# Proteins in human Fabry disease iPSC-derived cardiomyocytes overexpressing GLA (1 to 233 of 6528)

Fabry disease is an X-linked lysosomal storage disorder caused by deficiency of the enzyme alpha-galactosidase A, encoded by GLA. Without it, the glycosphingolipid globotriaosylceramide (Gb3) builds up in lysosomes, and the heart is a major site of damage. Here, cardiomyocytes were differentiated from induced pluripotent stem cells derived from Fabry patients and treated with modified mRNA (modRNA) encoding GLA. Whole-cell lysates were then profiled by data-independent acquisition mass spectrometry.

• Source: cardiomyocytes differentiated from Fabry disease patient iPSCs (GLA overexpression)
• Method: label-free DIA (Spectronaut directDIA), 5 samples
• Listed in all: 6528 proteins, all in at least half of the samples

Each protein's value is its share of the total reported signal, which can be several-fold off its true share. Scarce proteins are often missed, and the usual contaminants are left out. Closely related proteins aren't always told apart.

ACTB (Actin, cytoplasmic 1): 5.9%; TUBA1A (Tubulin alpha-1A chain): 1.7%; GAPDH (Glyceraldehyde-3-phosphate dehydrogenase): 1.6%; TUBB4B (Tubulin beta-4B chain): 1.3%; ACTA2 (Actin, aortic smooth muscle): 1.3%; HDGFL3 (Hepatoma-derived growth factor-related protein 3): 1.2%; TPM1 (Tropomyosin alpha-1 chain): 1.2%; KRT8 (Keratin, type II cytoskeletal 8): 1.2%; VIM (Vimentin): 1.1%; HSPB1 (Heat shock protein beta-1): 0.97%; MYH7 (Myosin-7): 0.94%; H2AC11/H2AC7/H2AC12/… (Histone H2A type 1): 0.91%; H4C1 (Histone H4): 0.86%; ACTN1 (Alpha-actinin-1): 0.84%; EEF1A1 (Elongation factor 1-alpha 1): 0.76%; PRDX6 (Peroxiredoxin-6): 0.71%; FN1 (Fibronectin): 0.6%; GSTP1 (Glutathione S-transferase P): 0.56%; PDIA3 (Protein disulfide-isomerase A3): 0.56%; KRT18 (Keratin, type I cytoskeletal 18): 0.55%; HSPA8 (Heat shock cognate 71 kDa protein): 0.53%; RPS27A (Ubiquitin-ribosomal protein eS31 fusion protein): 0.52%; FLNB (Filamin-B): 0.52%; ANXA2 (Annexin A2): 0.5%; KRT19 (Keratin, type I cytoskeletal 19): 0.5%; ATP5F1B (ATP synthase F(1) complex subunit beta, mitochondrial): 0.5%.
PPIA (Peptidyl-prolyl cis-trans isomerase A): 0.5%; MYL4 (Myosin light chain 4): 0.49%; TUBB3 (Tubulin beta-3 chain): 0.49%; TAGLN (Transgelin): 0.49%; TPM2 (Tropomyosin beta chain): 0.45%; HSP90B1 (Endoplasmin): 0.43%; HSPA5 (Endoplasmic reticulum chaperone BiP): 0.43%; CALR (Calreticulin): 0.43%; SERPINH1 (Serpin H1): 0.43%; TUBB (Tubulin beta chain): 0.42%; FLNA (Filamin-A): 0.4%; ACTN2 (Alpha-actinin-2): 0.4%; MYH9 (Myosin-9): 0.37%; PFN1 (Profilin-1): 0.37%; SLC25A5 (ADP/ATP translocase 2): 0.35%; ANXA6 (Annexin A6): 0.35%; ATP5F1A (ATP synthase F(1) complex subunit alpha, mitochondrial): 0.35%; ANXA5 (Annexin A5): 0.34%; RDX (Radixin): 0.33%; PDIA6 (Protein disulfide-isomerase A6): 0.33%; MYL3 (Myosin light chain 3): 0.32%; DPYSL3 (Dihydropyrimidinase-related protein 3): 0.32%; TAGLN2 (Transgelin-2): 0.32%; YWHAE (14-3-3 protein epsilon): 0.31%; SLC25A4 (ADP/ATP translocase 1): 0.3%; TNNT2 (Troponin T, cardiac muscle): 0.3%.
ALDOA (Fructose-bisphosphate aldolase A): 0.3%; H2BC11/H2BC17/H2BC3/… (Histone H2B type 1-J): 0.3%; MYL6 (Myosin light polypeptide 6): 0.28%; PRDX1 (Peroxiredoxin-1): 0.26%; MDH1 (Malate dehydrogenase, cytoplasmic): 0.26%; MIF (Macrophage migration inhibitory factor): 0.25%; PGAM1 (Phosphoglycerate mutase 1): 0.25%; HNRNPA2B1 (Heterogeneous nuclear ribonucleoproteins A2/B1): 0.24%; PKM (Pyruvate kinase PKM): 0.24%; MYH10 (Myosin-10): 0.24%; MDH2 (Malate dehydrogenase, mitochondrial): 0.23%; FLNC (Filamin-C): 0.23%; HSP90AB1 (Heat shock protein HSP 90-beta): 0.23%; MYL1 (Myosin light chain 1/3, skeletal muscle isoform): 0.22%; HSP90AA1 (Heat shock protein HSP 90-alpha): 0.22%; HNRNPH1 (Heterogeneous nuclear ribonucleoprotein H): 0.21%; RPS28 (Small ribosomal subunit protein eS28): 0.21%; CFL1 (Cofilin-1): 0.21%; CALU (Calumenin): 0.2%; YWHAZ (14-3-3 protein zeta/delta): 0.2%; CKB (Creatine kinase B-type): 0.2%; PRDX3 (Thioredoxin-dependent peroxide reductase, mitochondrial): 0.19%; GFPT2 (Glutamine--fructose-6-phosphate aminotransferase [isomerizing] 2): 0.19%; IDH2 (Isocitrate dehydrogenase [NADP], mitochondrial): 0.19%; EEF2 (Elongation factor 2): 0.18%; HSPA9 (Stress-70 protein, mitochondrial): 0.18%.
MYL12B/MYL12A (Myosin regulatory light chain 12B): 0.18%; NCL (Nucleolin): 0.18%; CKM (Creatine kinase M-type): 0.18%; ENO1 (Alpha-enolase): 0.18%; TRAP1 (Heat shock protein 75 kDa, mitochondrial): 0.18%; TPI1 (Triosephosphate isomerase): 0.18%; SOD1 (Superoxide dismutase [Cu-Zn]): 0.18%; P4HB (Protein disulfide-isomerase): 0.17%; LASP1 (LIM and SH3 domain protein 1): 0.17%; MYL9 (Myosin regulatory light polypeptide 9): 0.17%; PRDX2 (Peroxiredoxin-2): 0.17%; TPM3 (Tropomyosin alpha-3 chain): 0.17%; MYL2 (Myosin regulatory light chain 2, ventricular/cardiac muscle isoform): 0.17%; HSPD1 (60 kDa heat shock protein, mitochondrial): 0.16%; S100A10 (Protein S100-A10): 0.16%; HNRNPK (Heterogeneous nuclear ribonucleoprotein K): 0.16%; CANX (Calnexin): 0.16%; PFKP (ATP-dependent 6-phosphofructokinase, platelet type): 0.16%; CNN1 (Calponin-1): 0.16%; CLTC (Clathrin heavy chain 1): 0.16%; CALM1/CALM2/CALM3 (Calmodulin-1): 0.15%; ANXA1 (Annexin A1): 0.15%; H3-3A (Histone H3.3): 0.15%; HSPA1A/HSPA1B (Heat shock 70 kDa protein 1A): 0.15%; PRDX5 (Peroxiredoxin-5, mitochondrial): 0.15%; SORBS2 (Sorbin and SH3 domain-containing protein 2): 0.15%.
PGK1 (Phosphoglycerate kinase 1): 0.15%; ACTN4 (Alpha-actinin-4): 0.15%; LDHA (L-lactate dehydrogenase A chain): 0.15%; NME2 (Nucleoside diphosphate kinase B): 0.15%; TGM2 (Protein-glutamine gamma-glutamyltransferase 2): 0.15%; CKAP4 (Cytoskeleton-associated protein 4): 0.14%; PLS3 (Plastin-3): 0.14%; RACK1 (Small ribosomal subunit protein RACK1): 0.14%; COL3A1 (Collagen alpha-1(III) chain): 0.14%; RPS18 (Small ribosomal subunit protein uS13): 0.14%; RAN (GTP-binding nuclear protein Ran): 0.14%; LGALS1 (Galectin-1): 0.14%; PRDX4 (Peroxiredoxin-4): 0.13%; TXNDC5 (Thioredoxin domain-containing protein 5): 0.13%; EEF1G (Elongation factor 1-gamma): 0.13%; NPM1 (Nucleophosmin): 0.13%; VDAC1 (Non-selective voltage-gated ion channel VDAC1): 0.13%; LDHB (L-lactate dehydrogenase B chain): 0.13%; EIF5A (Eukaryotic translation initiation factor 5A-1): 0.12%; CALD1 (Caldesmon): 0.12%; GDI2 (Rab GDP dissociation inhibitor beta): 0.12%; HNRNPA3 (Heterogeneous nuclear ribonucleoprotein A3): 0.12%; RPS10 (Small ribosomal subunit protein eS10): 0.12%; AHCY (Adenosylhomocysteinase): 0.12%; VCAN (Versican core protein): 0.11%; NAALAD2 (N-acetylated-alpha-linked acidic dipeptidase 2): 0.11%.
COL18A1 (Collagen alpha-1(XVIII) chain): 0.11%; TUBB6 (Tubulin beta-6 chain): 0.11%; FABP3 (Fatty acid-binding protein, heart): 0.11%; NES (Nestin): 0.11%; GSTO1 (Glutathione S-transferase omega-1): 0.11%; DDX39B (Spliceosome RNA helicase DDX39B): 0.11%; PDLIM1 (PDZ and LIM domain protein 1): 0.11%; HSPG2 (Basement membrane-specific heparan sulfate proteoglycan core protein): 0.11%; COL1A2 (Collagen alpha-2(I) chain): 0.11%; PPIE (Peptidyl-prolyl cis-trans isomerase E): 0.11%; RPS9 (Small ribosomal subunit protein uS4): 0.11%; EEF1D (Elongation factor 1-delta): 0.1%; NID2 (Nidogen-2): 0.1%; THBS1 (Thrombospondin-1): 0.1%; PHB1 (Prohibitin 1): 0.1%; SPTBN1 (Spectrin beta chain, non-erythrocytic 1): 0.099%; TLN1 (Talin-1): 0.099%; SEPTIN2 (Septin-2): 0.099%; PDLIM7 (PDZ and LIM domain protein 7): 0.098%; DBN1 (Drebrin): 0.098%; VCL (Vinculin): 0.098%; KCTD12 (BTB/POZ domain-containing protein KCTD12): 0.098%; TNNC1 (Troponin C, slow skeletal and cardiac muscles): 0.098%; RPLP2 (Large ribosomal subunit protein P2): 0.097%; HSPB7 (Heat shock protein beta-7): 0.097%; ARF3/ARF1 (ADP-ribosylation factor 3): 0.097%.
RPS19 (Small ribosomal subunit protein eS19): 0.097%; CAPZA2 (F-actin-capping protein subunit alpha-2): 0.096%; WDR1 (WD repeat-containing protein 1): 0.096%; HNRNPC (Heterogeneous nuclear ribonucleoproteins C1/C2): 0.096%; RPS7 (Small ribosomal subunit protein eS7): 0.095%; LMNA (Prelamin-A/C): 0.092%; PDLIM5 (PDZ and LIM domain protein 5): 0.092%; PDLIM3 (PDZ and LIM domain protein 3): 0.092%; EIF4A1 (Eukaryotic initiation factor 4A-I): 0.092%; HNRNPA1 (Heterogeneous nuclear ribonucleoprotein A1): 0.092%; MACF1 (Isoform of Q9UPN3, Microtubule-actin cross-linking factor 1, isoforms 1/2/3/5): 0.09%; TNNI1 (Troponin I, slow skeletal muscle): 0.09%; RPS13 (Small ribosomal subunit protein uS15): 0.089%; ATP1A1 (Sodium/potassium-transporting ATPase subunit alpha-1): 0.089%; RPL27A (Large ribosomal subunit protein uL15): 0.089%; ACLY (ATP-citrate synthase): 0.088%; PHGDH (D-3-phosphoglycerate dehydrogenase): 0.088%; HTRA1 (Serine protease HTRA1): 0.088%; ACO2 (Aconitate hydratase, mitochondrial): 0.087%; RPN1 (Dolichyl-diphosphooligosaccharide--protein glycosyltransferase subunit 1): 0.087%; CDC42 (Cell division control protein 42 homolog): 0.087%; ACTR3 (Actin-related protein 3): 0.087%; VDAC2 (Non-selective voltage-gated ion channel VDAC2): 0.087%; UCHL1 (Ubiquitin carboxyl-terminal hydrolase isozyme L1): 0.086%; SET (Protein SET): 0.086%; EEF1B2 (Elongation factor 1-beta): 0.086%.
SRSF1 (Serine/arginine-rich splicing factor 1): 0.086%; ILF3 (Interleukin enhancer-binding factor 3): 0.086%; PYGB (Glycogen phosphorylase, brain form): 0.084%; MACROH2A2 (Core histone macro-H2A.2): 0.084%; HNRNPD (Heterogeneous nuclear ribonucleoprotein D0): 0.083%; RPS3 (Small ribosomal subunit protein uS3): 0.083%; ATP5MF-PTCD1 (ATP5MF-PTCD1 readthrough, ATP5MF-PTCD1 readthrough): 0.082%; ANXA3 (Annexin A3): 0.082%; SLC3A2 (Amino acid transporter heavy chain SLC3A2): 0.081%; VCP (Transitional endoplasmic reticulum ATPase): 0.081%; ANP32A (Acidic leucine-rich nuclear phosphoprotein 32 family member A): 0.081%; SLC2A1 (Solute carrier family 2, facilitated glucose transporter member 1): 0.081%; SLC25A3 (Solute carrier family 25 member 3): 0.081%; XRCC6 (X-ray repair cross-complementing protein 6): 0.08%; PGD (6-phosphogluconate dehydrogenase, decarboxylating): 0.079%; NAP1L1 (Isoform of P55209, Nucleosome assembly protein 1-like 1): 0.079%; MYBPC3 (Myosin-binding protein C, cardiac-type): 0.079%; HMGB1 (High mobility group protein B1): 0.078%; RPS25 (Small ribosomal subunit protein eS25): 0.078%; ATP5PB (ATP synthase peripheral stalk subunit b, mitochondrial): 0.078%; AHNAK (Neuroblast differentiation-associated protein AHNAK): 0.078%; XIRP1 (Xin actin-binding repeat-containing protein 1): 0.078%; RPLP0 (Large ribosomal subunit protein uL10): 0.077%; BANF1 (Barrier-to-autointegration factor): 0.077%; TUBB2A (Tubulin beta-2A chain): 0.076%; RPL14 (Large ribosomal subunit protein eL14): 0.076%.
CRIP2 (Cysteine-rich protein 2): 0.076%; MACROH2A1 (Core histone macro-H2A.1): 0.076%; CAP1 (Adenylyl cyclase-associated protein 1): 0.075%; C1QBP (Complement component 1 Q subcomponent-binding protein, mitochondrial): 0.075%; MYL7 (Isoform of Q01449, Myosin regulatory light chain 2, atrial isoform): 0.074%; CCT8 (T-complex protein 1 subunit theta): 0.074%; CTSD (Cathepsin D): 0.074%; MT-CO2 (Cytochrome c oxidase subunit 2): 0.074%; RPS4X (Small ribosomal subunit protein eS4, X isoform): 0.073%; HYOU1 (Hypoxia up-regulated protein 1): 0.073%; RPL11 (Large ribosomal subunit protein uL5): 0.073%; UBE2N (Ubiquitin-conjugating enzyme E2 N): 0.072%; ATP2A2 (Sarcoplasmic/endoplasmic reticulum calcium ATPase 2): 0.071%; TXN (Thioredoxin): 0.071%; CRAT (Carnitine O-acetyltransferase): 0.071%; PPP1CA (Serine/threonine-protein phosphatase PP1-alpha catalytic subunit): 0.071%; UGP2 (UTP--glucose-1-phosphate uridylyltransferase): 0.071%; CS (Citrate synthase, mitochondrial): 0.071%; CCT2 (T-complex protein 1 subunit beta): 0.071%; FSCN1 (Fascin): 0.071%; APEX1 (DNA repair nuclease/redox regulator APEX1): 0.071%; SPTAN1 (Isoform of Q13813, Spectrin alpha chain, non-erythrocytic 1): 0.071%; CLIC1 (Chloride intracellular channel protein 1): 0.07%; SEPTIN7 (Septin-7): 0.07%; PPIB (Peptidyl-prolyl cis-trans isomerase B): 0.069%.

Sarcomeric proteins such as beta-myosin heavy chain (MYH7), alpha-actinin-2 and the myosin light chains MYL3 and MYL4 rank high. MYH7 far exceeds alpha-myosin heavy chain (MYH6), and the embryonic/atrial light chain MYL4 is prominent, both consistent with immature stem-cell-derived cardiomyocytes. Simple-epithelial keratins (KRT8, KRT18, KRT19), smooth muscle actin, transgelin and fibronectin point to non-myocyte cells in the differentiated cultures; smooth muscle actin and keratin 8 even outrank MYH7, so the material is far from a pure cardiomyocyte population. Values are shares of total protein signal, not absolute amounts. The five replicates derive from only two patients.